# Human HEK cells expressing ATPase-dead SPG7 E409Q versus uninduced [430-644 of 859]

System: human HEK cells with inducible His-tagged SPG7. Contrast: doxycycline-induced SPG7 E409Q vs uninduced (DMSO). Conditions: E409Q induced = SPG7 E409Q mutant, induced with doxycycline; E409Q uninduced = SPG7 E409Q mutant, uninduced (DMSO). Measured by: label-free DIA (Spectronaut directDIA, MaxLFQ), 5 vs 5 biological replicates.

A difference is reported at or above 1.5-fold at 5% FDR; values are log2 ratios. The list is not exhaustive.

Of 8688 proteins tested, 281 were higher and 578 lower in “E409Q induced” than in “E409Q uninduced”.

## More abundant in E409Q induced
DHRS11: +0.7, 5/5 agree; RBCK1: +0.7, 5/5 agree; NARS1: +0.7, 5/5 agree; FBXO4: +0.7, 5/5 agree; PPFIA3: +0.7, 5/5 agree; MIA2: +0.7, 5/5 agree; TMEM94: +0.7, 5/5 agree; LIMK2: +0.7, 5/5 agree; FBF1: +0.7, 5/5 agree; ASNS: +0.7, 5/5 agree; BACC1: +0.7, 5/5 agree; LMBRD2: +0.7, 5/5 agree; NMT2: +0.7, 5/5 agree; PARP16: +0.7, 5/5 agree; ACY1: +0.6, 5/5 agree; IFT140: +0.6, 5/5 agree.
TRIM9: +0.6, 5/5 agree; ATG4C: +0.6, 5/5 agree; NGEF: +0.6, 5/5 agree; GDE1: +0.6, 5/5 agree; PPIG: +0.6, 5/5 agree; UFL1: +0.6, 5/5 agree; CNTRL: +0.6, 5/5 agree; FAM120C: +0.6, 5/5 agree; DHRS13: +0.6, 5/5 agree; C1orf174: +0.6, 5/5 agree; FUT4: +0.6, 5/5 agree; RGS7: +0.6, 5/5 agree; QDPR: +0.6, 5/5 agree; CMAS: +0.6, 5/5 agree; FHIT: +0.6, 5/5 agree; CNTNAP1: +0.6, 5/5 agree.
HMGXB4: +0.6, 5/5 agree; BLOC1S5: +0.6, 5/5 agree; GGPS1: +0.6, 5/5 agree; RAB32: +0.6, 5/5 agree; TBL1X: +0.6, 5/5 agree; MAP2: +0.6, 5/5 agree; CBX4: +0.6, 5/5 agree; OARD1: +0.6, 5/5 agree; TADA2B: +0.6, 4/4 agree; PGM5: +0.6, 5/5 agree; PRKAB2: +0.6, 5/5 agree; UTP14C: +0.6, 5/5 agree; DNAJC17: +0.6, 5/5 agree; CHD2: +0.6, 5/5 agree; C11orf96: +0.6, 5/5 agree; ULBP1: +0.6, 5/5 agree.
RTCA: +0.6, 5/5 agree; ASTN1: +0.6, 4/4 agree; SCLY: +0.6, 5/5 agree; DPYSL4: +0.6, 5/5 agree; EEF2K: +0.6, 5/5 agree; PCLO: +0.6, 5/5 agree; SNTB1: +0.6, 5/5 agree; ATP1A3: +0.6, 5/5 agree; CYHR1: +0.6, 5/5 agree; POLB: +0.6, 5/5 agree; POLH: +0.6, 5/5 agree; NGLY1: +0.6, 5/5 agree; CBS: +0.6, 5/5 agree; MMADHC: +0.6, 5/5 agree; ZDBF2: +0.6, 5/5 agree; GHDC: +0.6, 5/5 agree.
RRP9: +0.6, 5/5 agree; LNPEP: +0.6, 5/5 agree; TMEM163: +0.6, 5/5 agree.

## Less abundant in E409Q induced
FAM32A: -0.9, 4/4 agree; MMP15: -0.9, 5/5 agree; MRPS9: -0.9, 5/5 agree; EPHA7: -0.9, 5/5 agree; MAP3K6: -0.9, 5/5 agree; BAHCC1: -0.9, 4/4 agree; KLHL15: -0.9, 5/5 agree; CDK5RAP1: -0.9, 5/5 agree; CDC25B: -0.9, 5/5 agree; DAP3: -0.9, 5/5 agree; C1orf43: -0.9, 5/5 agree; TSR3: -0.9, 5/5 agree; SLC6A6: -0.9, 5/5 agree; GABARAPL2: -0.9, 5/5 agree; AMFR: -0.9, 5/5 agree; PCSK6: -0.9, 5/5 agree; EPHB4: -0.9, 5/5 agree; RBMS1: -0.9, 5/5 agree; HSF2: -0.9, 5/5 agree; TSPAN9: -0.9, 4/4 agree.
SP9: -0.9, 5/5 agree; CLSTN1: -0.9, 5/5 agree; EXOG: -0.9, 5/5 agree; PROSER1: -0.9, 5/5 agree; CMTR2: -0.9, 5/5 agree; TET1: -0.9, 4/4 agree; IPP: -0.9, 5/5 agree; MTF1: -0.9, 5/5 agree; PIF1: -0.9, 3/3 agree; FASTKD5: -0.9, 5/5 agree; MRPL19: -0.9, 5/5 agree; NT5DC2: -0.9, 5/5 agree; PGBD1: -0.9, 5/5 agree; LAMB1: -0.9, 5/5 agree; DYRK2: -0.9, 4/4 agree; ALKBH1: -0.9, 5/5 agree; COX4I1: -0.9, 5/5 agree; ELL2: -0.9, 5/5 agree; PELI1: -0.9, 5/5 agree; PRSS12: -0.9, 5/5 agree.
HOMER2: -0.9, 5/5 agree; LAMC1: -0.9, 5/5 agree; RCC1L: -0.9, 5/5 agree; FRS2: -0.9, 4/5 agree; TOB2: -0.9, 5/5 agree; CAV1: -0.9, 5/5 agree; RARG: -0.9, 5/5 agree; NDUFB8: -0.9, 5/5 agree; WNT5A: -0.9, 5/5 agree; CDK6: -0.9, 5/5 agree; ETNK1: -0.9, 5/5 agree; MRPL3: -0.9, 5/5 agree; BACE2: -0.9, 4/5 agree; CCNE1: -0.9, 5/5 agree; USP1: -0.9, 5/5 agree; STK36: -0.9, 3/3 agree; SMG5: -0.9, 5/5 agree; ALX1: -0.9, 5/5 agree; ATP13A3: -0.9, 5/5 agree; MYO10: -0.9, 5/5 agree.
OSTF1: -0.9, 5/5 agree; HELLS: -0.9, 5/5 agree; MRPL58: -0.9, 5/5 agree; SPTY2D1: -0.9, 5/5 agree; MRPL48: -0.8, 5/5 agree; TPST2: -0.8, 5/5 agree; FBRSL1: -0.8, 5/5 agree; PLPP3: -0.8, 5/5 agree; NARF: -0.8, 5/5 agree; LRPAP1: -0.8, 5/5 agree; OTUD5: -0.8, 5/5 agree; ZNF106: -0.8, 5/5 agree; PCMTD1: -0.8, 5/5 agree; LRRC45: -0.8, 5/5 agree; APEX2: -0.8, 5/5 agree; KLHL41: -0.8, 5/5 agree; FLCN: -0.8, 5/5 agree; TMLHE: -0.8, 5/5 agree; MRPL45: -0.8, 5/5 agree; UGT8: -0.8, 5/5 agree.
NEK6: -0.8, 4/4 agree; SPOP: -0.8, 5/5 agree; FASTKD3: -0.8, 5/5 agree; DIPK1B: -0.8, 5/5 agree; KCTD20: -0.8, 3/3 agree; TRIM62: -0.8, 3/3 agree; CYREN: -0.8, 3/3 agree; KANK2: -0.8, 5/5 agree; APLP2: -0.8, 5/5 agree; FZR1: -0.8, 5/5 agree; PIAS4: -0.8, 5/5 agree; BACH2: -0.8, 4/4 agree; LGR4: -0.8, 5/5 agree; NDUFV2: -0.8, 5/5 agree; NFU1: -0.8, 5/5 agree; PHF19: -0.8, 5/5 agree; DCAF15: -0.8, 5/5 agree; SPRTN: -0.8, 5/5 agree; FBH1: -0.8, 5/5 agree; TTLL4: -0.8, 5/5 agree.
RAD51AP1: -0.8, 5/5 agree; MRPL47: -0.8, 5/5 agree; EZH1: -0.8, 5/5 agree; HOXB7: -0.8, 5/5 agree; RNF43: -0.8, 4/4 agree; SNX17: -0.8, 5/5 agree; ARID5B: -0.8, 5/5 agree; MED12L: -0.8, 5/5 agree; ZDHHC20: -0.8, 5/5 agree; LRIG3: -0.8, 2/2 agree; UBE2S: -0.8, 5/5 agree; GPSM2: -0.8, 5/5 agree; TRIM44: -0.8, 5/5 agree; SKP2: -0.8, 5/5 agree; CPE: -0.8, 5/5 agree; MIIP: -0.8, 5/5 agree; ZBTB18: -0.8, 5/5 agree; MTUS1: -0.8, 5/5 agree; RBIS: -0.8, 5/5 agree; ADAM23: -0.8, 5/5 agree.
MMAA: -0.8, 5/5 agree; HECTD2: -0.8, 4/4 agree; PTCD3: -0.8, 5/5 agree; FAR2: -0.8, 5/5 agree; RAD54B: -0.8, 5/5 agree; TXNDC9: -0.8, 5/5 agree; CCDC85C: -0.8, 5/5 agree; NR2F6: -0.8, 5/5 agree; PSRC1: -0.8, 5/5 agree; CSDE1: -0.8, 5/5 agree; JARID2: -0.8, 5/5 agree; TTC3: -0.8, 5/5 agree; ELOC: -0.8, 5/5 agree; KBTBD7: -0.8, 5/5 agree; ORC6: -0.8, 5/5 agree; REEP2: -0.8, 5/5 agree; TCTN3: -0.8, 5/5 agree; EDEM3: -0.8, 5/5 agree; ANOS1: -0.8, 5/5 agree; BLTP1: -0.8, 5/5 agree.
NEO1: -0.8, 5/5 agree; POLQ: -0.8, 5/5 agree; NACC2: -0.8, 5/5 agree; TCAF1: -0.8, 5/5 agree; ERBIN: -0.8, 5/5 agree; KBTBD6: -0.8, 5/5 agree; EPHA4: -0.8, 5/5 agree; ZBTB12: -0.8, 4/4 agree.